Title: Rattus norvegicus Disabled homolog 2-interacting protein (Dab2ip)

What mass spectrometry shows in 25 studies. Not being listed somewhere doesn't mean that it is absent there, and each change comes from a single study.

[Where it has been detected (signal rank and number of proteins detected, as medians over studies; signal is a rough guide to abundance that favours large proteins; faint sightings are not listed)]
- medial prefrontal cortex  #1200 of 4500 (1 study)
- lateral septum  #1200 of 3800 (1 study)
- spinal cord  #1600 of 6200 (3 studies, 740 to 2400)
- frontal cortex  #1800 of 6700 (1 study)
- nucleus accumbens  #1900 of 5900 (2 studies, 1700 to 2100)
- neurointermediate lobe of pituitary  #2200 of 7400 (2 studies, 1800 to 2700)
- cerebellum molecular layer  #2000 of 5100 (1 study)
- lung  #2300 of 6400 (2 studies, 1900 to 2700)
- hippocampus  #2500 of 6800 (4 studies, 2000 to 3700)
- brain  #1800 of 3200 (3 studies, 1800 to 3000)
- spleen  #1800 of 2600 (1 study)
- primitive heart tube  #2900 of 7100 (1 study)
- cortical neurons  #2400 of 4700 (1 study)
- R28 cells  #2400 of 4200 (1 study)
- cerebellar white matter  #2700 of 4900 (1 study)
- cultured neuronal cells  #3300 of 6300 (1 study)
- heart primordium  #3900 of 7200 (1 study)
- INS-1E cells  #5600 of 10000 (1 study)

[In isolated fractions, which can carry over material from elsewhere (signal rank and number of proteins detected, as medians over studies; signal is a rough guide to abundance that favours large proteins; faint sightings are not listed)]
- frontal cortex, synaptosomes  #1700 of 6700 (1 study)

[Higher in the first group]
- 3 days of differentiation vs undifferentiated myoblasts — membrane-enriched fraction of rat L6 myoblast cell line differentiated into myotubes — 1.5x (n=3)
- 7-day myotubes vs undifferentiated myoblasts — membrane-enriched fraction of rat L6 myoblast cell line differentiated into myotubes — 1.9x (n=3)

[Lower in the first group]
- thapsigargin 200 nM (24 h) vs untreated — rat INS-1E insulinoma cells — 1.5x (n=2)

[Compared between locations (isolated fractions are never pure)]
- membrane fraction vs total lysate — Rattus norvegicus INS-1E cells — 2.5x lower (n=3)

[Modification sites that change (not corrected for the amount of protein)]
- S785 phosphorylation (Q6P730): hyperosmotic stress vs untreated — differentiated rat L6 myotubes — 2.5x lower (n=3)
- S799 and/or S802 phosphorylation (Q6P730): thapsigargin vs untreated — differentiated rat L6 myotubes — 1.5x lower (n=4)